Oryza sativa Os01g0946700 (Endo-1,3-beta-glucanase)

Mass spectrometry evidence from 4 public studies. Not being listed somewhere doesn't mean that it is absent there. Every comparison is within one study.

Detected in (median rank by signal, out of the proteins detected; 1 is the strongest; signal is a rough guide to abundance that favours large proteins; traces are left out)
  seedling [rank 1200 of 4200 (1 study)]
  leaf [rank 2000 of 7500 (3 studies, 100 to 4000)]

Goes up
  150 mM NaCl (12 h) vs untreated — leaves of two-week-old hydroponically grown rice plants — 2.6× (n=3)